Protein abundance in human RPMI-8226 multiple myeloma cells (rows 1–270 of 4862)

RPMI-8226 is a widely used human multiple myeloma cell line. For this experiment the cells were exposed for 22 hours to DMSO or to drugs that target protein quality control: JG98, an allosteric HSP70 inhibitor that this study found to act mainly through mitochondrial HSPA9 rather than the expected cytosolic HSP70s; bortezomib, which blocks the proteasome; CB-5083, which inhibits the p97/VCP segregase; and 17-DMAG, an HSP90 inhibitor. The profile combines whole-cell lysates from all these conditions.

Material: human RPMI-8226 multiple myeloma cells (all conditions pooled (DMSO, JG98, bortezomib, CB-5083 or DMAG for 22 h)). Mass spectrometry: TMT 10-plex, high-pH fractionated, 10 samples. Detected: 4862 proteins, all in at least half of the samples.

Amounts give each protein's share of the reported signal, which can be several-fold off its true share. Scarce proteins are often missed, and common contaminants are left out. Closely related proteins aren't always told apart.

• AHNAK – Neuroblast differentiation-associated protein AHNAK [Q09666]; 8500 ppm
• ENO1 – Alpha-enolase [P06733]; 6900 ppm
• MYH9 – Myosin-9 [P35579]; 6700 ppm
• PKM – Pyruvate kinase PKM [P14618]; 6000 ppm
• HSP90AB1 – Heat shock protein HSP 90-beta [P08238]; 5400 ppm
• HSPD1 – 60 kDa heat shock protein, mitochondrial [P10809]; 5400 ppm
• HSPA5 – Endoplasmic reticulum chaperone BiP [P11021]; 4800 ppm
• HSP90B1 – Endoplasmin [P14625]; 4700 ppm
• HSPA8 – Heat shock cognate 71 kDa protein [P11142]; 4600 ppm
• ACTG1 – Actin, cytoplasmic 2 [P63261]; 4100 ppm
• EEF1A1/EEF1A1P5 – Elongation factor 1-alpha 1 [P68104]; 4100 ppm
• NCL – Nucleolin [P19338]; 4000 ppm
• EEF2 – Elongation factor 2 [P13639]; 3900 ppm
• PARP1 – Poly [ADP-ribose] polymerase 1 [P09874]; 3800 ppm
• PGK1 – Phosphoglycerate kinase 1 [P00558]; 3700 ppm
• HSPA9 – Stress-70 protein, mitochondrial [P38646]; 3300 ppm
• LMNA – Prelamin-A/C [P02545]; 3300 ppm
• P4HB – Protein disulfide-isomerase [P07237]; 3200 ppm
• PLEC – Plectin [Q15149]; 3200 ppm
• PDIA4 – Protein disulfide-isomerase A4 [P13667]; 3100 ppm
• HNRNPA2B1 – Heterogeneous nuclear ribonucleoproteins A2/B1 [P22626]; 3100 ppm
• STIP1 – Stress-induced-phosphoprotein 1 [P31948]; 3000 ppm
• HSP90AA1 – Heat shock protein HSP 90-alpha [P07900]; 3000 ppm
• EPRS1 – Bifunctional glutamate/proline--tRNA ligase [P07814]; 2900 ppm
• VIM – Vimentin [P08670]; 2900 ppm
• PPIA – Peptidyl-prolyl cis-trans isomerase A [P62937]; 2900 ppm
• TUBA1B – Tubulin alpha-1B chain [P68363]; 2800 ppm
• DYNC1H1 – Cytoplasmic dynein 1 heavy chain 1 [Q14204]; 2800 ppm
• CALR – Calreticulin [P27797]; 2800 ppm
• HNRNPU – Heterogeneous nuclear ribonucleoprotein U [Q00839]; 2700 ppm
• GAPDH – Glyceraldehyde-3-phosphate dehydrogenase [P04406]; 2700 ppm
• HNRNPA1 – Heterogeneous nuclear ribonucleoprotein A1 [P09651]; 2700 ppm
• CANX – Calnexin [P27824]; 2600 ppm
• ATP5F1A – ATP synthase F(1) complex subunit alpha, mitochondrial [P25705]; 2500 ppm
• HYOU1 – Hypoxia up-regulated protein 1 [Q9Y4L1]; 2400 ppm
• FASN – Fatty acid synthase [P49327]; 2400 ppm
• ALDOA – Fructose-bisphosphate aldolase A [P04075]; 2400 ppm
• LCP1 – Plastin-2 [P13796]; 2400 ppm
• AARS1 – Alanine--tRNA ligase, cytoplasmic [P49588]; 2300 ppm
• HNRNPM – Heterogeneous nuclear ribonucleoprotein M [P52272]; 2300 ppm
• SND1 – Staphylococcal nuclease domain-containing protein 1 [Q7KZF4]; 2300 ppm
• NPM1 – Nucleophosmin [P06748]; 2200 ppm
• HSPA1B/HSPA1A – Heat shock 70 kDa protein 1B [P0DMV9]; 2200 ppm
• SPTAN1 – Spectrin alpha chain, non-erythrocytic 1 [Q13813]; 2200 ppm
• PDIA3 – Protein disulfide-isomerase A3 [P30101]; 2100 ppm
• TXNDC5 – Thioredoxin domain-containing protein 5 [Q8NBS9]; 2000 ppm
• TUBB4B – Tubulin beta-4B chain [P68371]; 2000 ppm
• RRBP1 – Ribosome-binding protein 1 [Q9P2E9]; 2000 ppm
• LRPPRC – Leucine-rich PPR motif-containing protein, mitochondrial [P42704]; 1900 ppm
• IQGAP1 – Ras GTPase-activating-like protein IQGAP1 [P46940]; 1900 ppm
• PA2G4 – Proliferation-associated protein 2G4 [Q9UQ80]; 1900 ppm
• TLN1 – Talin-1 [Q9Y490]; 1900 ppm
• PPIB – Peptidyl-prolyl cis-trans isomerase B [P23284]; 1900 ppm
• CCT8 – T-complex protein 1 subunit theta [P50990]; 1900 ppm
• PRKDC – DNA-dependent protein kinase catalytic subunit [P78527]; 1800 ppm
• HSPA4 – Heat shock 70 kDa protein 4 [P34932]; 1800 ppm
• H4C1 – Histone H4 [P62805]; 1800 ppm
• TPR – Nucleoprotein TPR [P12270]; 1800 ppm
• DDX17 – Probable ATP-dependent RNA helicase DDX17 [Q92841]; 1800 ppm
• MX1 – Interferon-induced GTP-binding protein Mx1 [P20591]; 1800 ppm
• MSN – Moesin [P26038]; 1800 ppm
• FH – Fumarate hydratase, mitochondrial [P07954]; 1700 ppm
• MDH2 – Malate dehydrogenase, mitochondrial [P40926]; 1700 ppm
• ANXA2/ANXA2P2 – Annexin A2 [P07355]; 1700 ppm
• VCP – Transitional endoplasmic reticulum ATPase [P55072]; 1700 ppm
• H2BC12/H2BC12L – Histone H2B type 1-K [O60814]; 1700 ppm
• LMNB1 – Lamin-B1 [P20700]; 1600 ppm
• RPL5 – Large ribosomal subunit protein uL18 [P46777]; 1600 ppm
• HNRNPD – Heterogeneous nuclear ribonucleoprotein D0 [Q14103]; 1600 ppm
• LAP3 – Cytosol aminopeptidase [P28838]; 1500 ppm
• ATP5F1B – ATP synthase F(1) complex subunit beta, mitochondrial [P06576]; 1500 ppm
• RPL3 – Large ribosomal subunit protein uL3 [P39023]; 1500 ppm
• RANBP2 – E3 SUMO-protein ligase RanBP2 [P49792]; 1500 ppm
• TKT – Transketolase [P29401]; 1500 ppm
• UBA1 – Ubiquitin-like modifier-activating enzyme 1 [P22314]; 1500 ppm
• ACAT1 – Acetyl-CoA acetyltransferase, mitochondrial [P24752]; 1500 ppm
• TAGLN2 – Transgelin-2 [P37802]; 1500 ppm
• IFI16 – Gamma-interferon-inducible protein 16 [Q16666]; 1500 ppm
• ADAR – Double-stranded RNA-specific adenosine deaminase [P55265]; 1500 ppm
• SFPQ – Splicing factor, proline- and glutamine-rich [P23246]; 1500 ppm
• EIF4G1 – Eukaryotic translation initiation factor 4 gamma 1 [Q04637]; 1500 ppm
• MTHFD1 – C-1-tetrahydrofolate synthase, cytoplasmic [P11586]; 1500 ppm
• CFL1 – Cofilin-1 [P23528]; 1400 ppm
• YARS1 – Tyrosine--tRNA ligase, cytoplasmic [P54577]; 1400 ppm
• SSB – Lupus La protein [P05455]; 1400 ppm
• VARS1 – Valine--tRNA ligase [P26640]; 1400 ppm
• CLTC – Clathrin heavy chain 1 [Q00610]; 1400 ppm
• CCT2 – T-complex protein 1 subunit beta [P78371]; 1400 ppm
• VDAC1 – Non-selective voltage-gated ion channel VDAC1 [P21796]; 1400 ppm
• SYNCRIP – Heterogeneous nuclear ribonucleoprotein Q [O60506]; 1400 ppm
• CCT3 – T-complex protein 1 subunit gamma [P49368]; 1400 ppm
• NNT – NAD(P) transhydrogenase, mitochondrial [Q13423]; 1400 ppm
• RPS3A – Small ribosomal subunit protein eS1 [P61247]; 1400 ppm
• EIF3A – Eukaryotic translation initiation factor 3 subunit A [Q14152]; 1400 ppm
• ACO2 – Aconitate hydratase, mitochondrial [Q99798]; 1400 ppm
• DHX9 – ATP-dependent RNA helicase A [Q08211]; 1300 ppm
• PABPC1/PABPC3 – Polyadenylate-binding protein 1 [P11940]; 1300 ppm
• ERP29 – Endoplasmic reticulum resident protein 29 [P30040]; 1300 ppm
• HADHA – Trifunctional enzyme subunit alpha, mitochondrial [P40939]; 1300 ppm
• XRCC6 – X-ray repair cross-complementing protein 6 [P12956]; 1300 ppm
• HNRNPL – Heterogeneous nuclear ribonucleoprotein L [P14866]; 1300 ppm
• SPTBN1 – Spectrin beta chain, non-erythrocytic 1 [Q01082]; 1300 ppm
• HNRNPA3 – Heterogeneous nuclear ribonucleoprotein A3 [P51991]; 1300 ppm
• HNRNPH1 – Heterogeneous nuclear ribonucleoprotein H [P31943]; 1300 ppm
• NONO – Non-POU domain-containing octamer-binding protein [Q15233]; 1300 ppm
• DDX21 – Nucleolar RNA helicase 2 [Q9NR30]; 1300 ppm
• GPI – Glucose-6-phosphate isomerase [P06744]; 1300 ppm
• HSPH1 – Heat shock protein 105 kDa [Q92598]; 1300 ppm
• TOP1 – DNA topoisomerase 1 [P11387]; 1300 ppm
• MCM2 – DNA replication licensing factor MCM2 [P49736]; 1300 ppm
• HNRNPUL2 – Heterogeneous nuclear ribonucleoprotein U-like protein 2 [Q1KMD3]; 1300 ppm
• NUMA1 – Nuclear mitotic apparatus protein 1 [Q14980]; 1300 ppm
• TPM4 – Tropomyosin alpha-4 chain [P67936]; 1300 ppm
• CALM1 – Calmodulin [P62158]; 1300 ppm
• TOP2A – DNA topoisomerase 2-alpha [P11388]; 1200 ppm
• TUFM – Elongation factor Tu, mitochondrial [P49411]; 1200 ppm
• EEF1G – Elongation factor 1-gamma [P26641]; 1200 ppm
• GARS1 – Glycine--tRNA ligase [P41250]; 1200 ppm
• XRCC5 – X-ray repair cross-complementing protein 5 [P13010]; 1200 ppm
• PHGDH – D-3-phosphoglycerate dehydrogenase [O43175]; 1200 ppm
• MAP4 – Microtubule-associated protein 4 [P27816]; 1200 ppm
• TPI1 – Triosephosphate isomerase [P60174]; 1200 ppm
• ACLY – ATP-citrate synthase [P53396]; 1200 ppm
• BCAP31 – B-cell receptor-associated protein 31 [P51572]; 1200 ppm
• PRKCSH – Glucosidase 2 subunit beta [P14314]; 1200 ppm
• TCP1 – T-complex protein 1 subunit alpha [P17987]; 1200 ppm
• MCM3 – DNA replication licensing factor MCM3 [P25205]; 1200 ppm
• GANAB – Neutral alpha-glucosidase AB [Q14697]; 1200 ppm
• GART – Trifunctional purine biosynthetic protein adenosine-3 [P22102]; 1200 ppm
• RPS4X – Small ribosomal subunit protein eS4, X isoform [P62701]; 1200 ppm
• EIF5A/EIF5AL1 – Eukaryotic translation initiation factor 5A-1 [P63241]; 1200 ppm
• MCM7 – DNA replication licensing factor MCM7 [P33993]; 1100 ppm
• RPL4 – Large ribosomal subunit protein uL4 [P36578]; 1100 ppm
• CORO1A – Coronin-1A [P31146]; 1100 ppm
• FLNA – Filamin-A [P21333]; 1100 ppm
• ATP1A1 – Sodium/potassium-transporting ATPase subunit alpha-1 [P05023]; 1100 ppm
• CCT5 – T-complex protein 1 subunit epsilon [P48643]; 1100 ppm
• MCM6 – DNA replication licensing factor MCM6 [Q14566]; 1100 ppm
• RPS3 – Small ribosomal subunit protein uS3 [P23396]; 1100 ppm
• IMPDH2 – Inosine-5'-monophosphate dehydrogenase 2 [P12268]; 1100 ppm
• SUB1 – Activated RNA polymerase II transcriptional coactivator p15 [P53999]; 1100 ppm
• ILF3 – Interleukin enhancer-binding factor 3 [Q12906]; 1100 ppm
• YWHAZ – 14-3-3 protein zeta/delta [P63104]; 1100 ppm
• GCN1 – Stalled ribosome sensor GCN1 [Q92616]; 1100 ppm
• CNDP2 – Cytosolic non-specific dipeptidase [Q96KP4]; 1100 ppm
• ACTN4 – Alpha-actinin-4 [O43707]; 1100 ppm
• ASS1 – Argininosuccinate synthase [P00966]; 1100 ppm
• SMC1A – Structural maintenance of chromosomes protein 1A [Q14683]; 1100 ppm
• LARS1 – Leucine--tRNA ligase, cytoplasmic [Q9P2J5]; 1100 ppm
• PRDX1 – Peroxiredoxin-1 [Q06830]; 1100 ppm
• PDCD6IP – Programmed cell death 6-interacting protein [Q8WUM4]; 1100 ppm
• SHMT2 – Serine hydroxymethyltransferase, mitochondrial [P34897]; 1100 ppm
• STAT1 – Signal transducer and activator of transcription 1-alpha/beta [P42224]; 1100 ppm
• LONP1 – Lon protease homolog, mitochondrial [P36776]; 1100 ppm
• PDIA6 – Protein disulfide-isomerase A6 [Q15084]; 1100 ppm
• HNRNPC – Heterogeneous nuclear ribonucleoproteins C1/C2 [P07910]; 1100 ppm
• KHSRP – Far upstream element-binding protein 2 [Q92945]; 1100 ppm
• MCM4 – DNA replication licensing factor MCM4 [P33991]; 1100 ppm
• ATP5PD – ATP synthase peripheral stalk subunit d, mitochondrial [O75947]; 1100 ppm
• EIF4A1 – Eukaryotic initiation factor 4A-I [P60842]; 1100 ppm
• SMC2 – Structural maintenance of chromosomes protein 2 [O95347]; 1000 ppm
• TMSB4X – Thymosin beta-4 [P62328]; 1000 ppm
• PCBP1 – Poly(rC)-binding protein 1 [Q15365]; 1000 ppm
• MATR3 – Matrin-3 [P43243]; 1000 ppm
• IQGAP2 – Ras GTPase-activating-like protein IQGAP2 [Q13576]; 1000 ppm
• EEF1D – Elongation factor 1-delta [P29692]; 1000 ppm
• CCT6A – T-complex protein 1 subunit zeta [P40227]; 1000 ppm
• CCT4 – T-complex protein 1 subunit delta [P50991]; 1000 ppm
• NME2 – Nucleoside diphosphate kinase B [P22392]; 1000 ppm
• RPN1 – Dolichyl-diphosphooligosaccharide--protein glycosyltransferase subunit 1 [P04843]; 1000 ppm
• RPS12 – Small ribosomal subunit protein eS12 [P25398]; 1000 ppm
• HNRNPR – Heterogeneous nuclear ribonucleoprotein R [O43390]; 1000 ppm
• DDX3X – ATP-dependent RNA helicase DDX3X [O00571]; 1000 ppm
• ATP2A2 – Sarcoplasmic/endoplasmic reticulum calcium ATPase 2 [P16615]; 1000 ppm
• DARS1 – Aspartate--tRNA ligase, cytoplasmic [P14868]; 1000 ppm
• RPS27A – Ubiquitin-ribosomal protein eS31 fusion protein [P62979]; 1000 ppm
• HDGF – Hepatoma-derived growth factor [P51858]; 1000 ppm
• PGD – 6-phosphogluconate dehydrogenase, decarboxylating [P52209]; 1000 ppm
• HNRNPK – Heterogeneous nuclear ribonucleoprotein K [P61978]; 990 ppm
• LGALS1 – Galectin-1 [P09382]; 990 ppm
• RSL1D1 – Ribosomal L1 domain-containing protein 1 [O76021]; 980 ppm
• RPS2 – Small ribosomal subunit protein uS5 [P15880]; 980 ppm
• CACYBP – Calcyclin-binding protein [Q9HB71]; 980 ppm
• CHD4 – Chromodomain-helicase-DNA-binding protein 4 [Q14839]; 980 ppm
• S100A11 – Protein S100-A11 [P31949]; 970 ppm
• GDI2 – Rab GDP dissociation inhibitor beta [P50395]; 970 ppm
• NAMPT – Nicotinamide phosphoribosyltransferase [P43490]; 970 ppm
• TRAP1 – Heat shock protein 75 kDa, mitochondrial [Q12931]; 970 ppm
• CCT7 – T-complex protein 1 subunit eta [Q99832]; 970 ppm
• SUPT16H – FACT complex subunit SPT16 [Q9Y5B9]; 960 ppm
• TOMM70 – Mitochondrial import receptor subunit TOM70 [O94826]; 960 ppm
• LMAN1 – Protein ERGIC-53 [P49257]; 960 ppm
• NARS1 – Asparagine--tRNA ligase, cytoplasmic [O43776]; 960 ppm
• YWHAE – 14-3-3 protein epsilon [P62258]; 950 ppm
• MIA3 – Transport and Golgi organization protein 1 homolog [Q5JRA6]; 950 ppm
• SMC3 – Structural maintenance of chromosomes protein 3 [Q9UQE7]; 950 ppm
• CAP1 – Adenylyl cyclase-associated protein 1 [Q01518]; 950 ppm
• DDX5 – Probable ATP-dependent RNA helicase DDX5 [P17844]; 950 ppm
• LDHA – L-lactate dehydrogenase A chain [P00338]; 950 ppm
• PRPF8 – Pre-mRNA-processing-splicing factor 8 [Q6P2Q9]; 930 ppm
• TMPO – Lamina-associated polypeptide 2, isoform alpha [P42166]; 930 ppm
• CPNE3 – Copine-3 [O75131]; 920 ppm
• EFTUD2 – 116 kDa U5 small nuclear ribonucleoprotein component [Q15029]; 920 ppm
• KARS1 – Lysine--tRNA ligase [Q15046]; 910 ppm
• TRIM28 – Transcription intermediary factor 1-beta [Q13263]; 910 ppm
• PSMC1 – 26S proteasome regulatory subunit 4 [P62191]; 910 ppm
• RTCB – RNA-splicing ligase RtcB homolog [Q9Y3I0]; 910 ppm
• TALDO1 – Transaldolase [P37837]; 910 ppm
• NUDC – Nuclear migration protein nudC [Q9Y266]; 910 ppm
• SF3B1 – Splicing factor 3B subunit 1 [O75533]; 900 ppm
• PGAM1 – Phosphoglycerate mutase 1 [P18669]; 900 ppm
• NOP58 – Nucleolar protein 58 [Q9Y2X3]; 900 ppm
• HSPE1 – 10 kDa heat shock protein, mitochondrial [P61604]; 900 ppm
• H1-3 – Histone H1.3 [P16402]; 900 ppm
• NASP – Nuclear autoantigenic sperm protein [P49321]; 900 ppm
• GMPS – GMP synthase [glutamine-hydrolyzing] [P49915]; 900 ppm
• ACAA2 – 3-ketoacyl-CoA thiolase, mitochondrial [P42765]; 890 ppm
• FUBP1 – Far upstream element-binding protein 1 [Q96AE4]; 880 ppm
• MDH1 – Malate dehydrogenase, cytoplasmic [P40925]; 880 ppm
• GOT2 – Aspartate aminotransferase, mitochondrial [P00505]; 880 ppm
• HCLS1 – Hematopoietic lineage cell-specific protein [P14317]; 870 ppm
• THRAP3 – Thyroid hormone receptor-associated protein 3 [Q9Y2W1]; 870 ppm
• SMARCA5 – SWI/SNF-related matrix-associated actin-dependent regulator of chromatin subfamily A member 5 [O60264]; 870 ppm
• NOP56 – Nucleolar protein 56 [O00567]; 870 ppm
• COPG1 – Coatomer subunit gamma-1 [Q9Y678]; 870 ppm
• MANF – Mesencephalic astrocyte-derived neurotrophic factor [P55145]; 870 ppm
• DDX1 – ATP-dependent RNA helicase DDX1 [Q92499]; 860 ppm
• EEF1B2 – Elongation factor 1-beta [P24534]; 860 ppm
• PABPC4 – Polyadenylate-binding protein 4 [Q13310]; 860 ppm
• RPL7A – Large ribosomal subunit protein eL8 [P62424]; 850 ppm
• HSPB1 – Heat shock protein beta-1 [P04792]; 850 ppm
• ANXA5 – Annexin A5 [P08758]; 850 ppm
• SMC4 – Structural maintenance of chromosomes protein 4 [Q9NTJ3]; 850 ppm
• SRSF1 – Serine/arginine-rich splicing factor 1 [Q07955]; 840 ppm
• CDV3 – Protein CDV3 homolog [Q9UKY7]; 840 ppm
• ANXA11 – Annexin A11 [P50995]; 840 ppm
• PEBP1 – Phosphatidylethanolamine-binding protein 1 [P30086]; 840 ppm
• ETFA – Electron transfer flavoprotein subunit alpha, mitochondrial [P13804]; 830 ppm
• LDHB – L-lactate dehydrogenase B chain [P07195]; 830 ppm
• SERBP1 – SERPINE1 mRNA-binding protein 1 [Q8NC51]; 830 ppm
• COPA – Coatomer subunit alpha [P53621]; 830 ppm
• SNRNP200 – U5 small nuclear ribonucleoprotein 200 kDa helicase [O75643]; 830 ppm
• AK2 – Adenylate kinase 2, mitochondrial [P54819]; 830 ppm
• PSMC3 – 26S proteasome regulatory subunit 6A [P17980]; 820 ppm
• HLA-A – HLA class I histocompatibility antigen, A alpha chain [P04439]; 820 ppm
• RARS1 – Arginine--tRNA ligase, cytoplasmic [P54136]; 820 ppm
• SLC25A6 – ADP/ATP translocase 3 [P12236]; 820 ppm
• FARSB – Phenylalanine--tRNA ligase beta subunit [Q9NSD9]; 820 ppm
• RAD50 – DNA repair protein RAD50 [Q92878]; 820 ppm
• ATIC – Bifunctional purine biosynthesis protein ATIC [P31939]; 810 ppm
• PFN1 – Profilin-1 [P07737]; 810 ppm
• SET/SETSIP – Protein SET [Q01105]; 810 ppm
• TBCA – Tubulin-specific chaperone A [O75347]; 800 ppm
• RPL10 – Large ribosomal subunit protein uL16 [P27635]; 800 ppm
• EIF3B – Eukaryotic translation initiation factor 3 subunit B [P55884]; 800 ppm
• ABCF1 – ATP-binding cassette sub-family F member 1 [Q8NE71]; 800 ppm
• USP14 – Ubiquitin carboxyl-terminal hydrolase 14 [P54578]; 800 ppm
• RPL7 – Large ribosomal subunit protein uL30 [P18124]; 800 ppm
• RPS6 – Small ribosomal subunit protein eS6 [P62753]; 800 ppm
• PPA1 – Inorganic pyrophosphatase [Q15181]; 800 ppm
• RPS11 – Small ribosomal subunit protein uS17 [P62280]; 790 ppm
• SFN – 14-3-3 protein sigma [P31947]; 790 ppm
• CD38 – ADP-ribosyl cyclase/cyclic ADP-ribose hydrolase 1 [P28907]; 790 ppm
• RAN – GTP-binding nuclear protein Ran [P62826]; 790 ppm
• MCM5 – DNA replication licensing factor MCM5 [P33992]; 780 ppm
• HSD17B4 – Peroxisomal multifunctional enzyme type 2 [P51659]; 780 ppm
• HDLBP – Vigilin [Q00341]; 780 ppm
• FUS – RNA-binding protein FUS [P35637]; 780 ppm
• SF3B2 – Splicing factor 3B subunit 2 [Q13435]; 780 ppm
• AHCY – Adenosylhomocysteinase [P23526]; 770 ppm

The scaffold protein AHNAK heads the list, ahead of glycolytic enzymes such as alpha-enolase and pyruvate kinase. Cytosolic, endoplasmic reticulum and mitochondrial chaperones (HSP90, BiP, endoplasmin, HSP60 and HSPA9) are prominent, as expected for a secretory cell under proteotoxic drug pressure. Inducible HSP70 (HSPA1A/B) also appears among the top proteins, which may partly reflect the HSP90- and proteasome-inhibitor treatments in the pool.